**Pseudomonas aeruginosa 2-amino-4-hydroxy-6-hydroxymethyldihydropteridine pyrophosphokinase (PA0583)**

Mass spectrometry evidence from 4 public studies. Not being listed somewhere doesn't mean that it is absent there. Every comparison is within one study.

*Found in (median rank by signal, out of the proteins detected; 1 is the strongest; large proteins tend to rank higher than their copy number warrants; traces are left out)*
• cultured cells  no. 1800 of 3300 (4 studies, 1600 to 2000)
• cultured cells (Pseudomonas aeruginosa with Pseudomonas phage phiKZ)  no. 1800 of 3300 (1 study)

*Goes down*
• piperacillin (4 h) vs untreated 4 h control — Pseudomonas aeruginosa clinical isolate LESB58 grown in cation-adjusted Mueller-Hinton broth — 1.8-fold (n=4)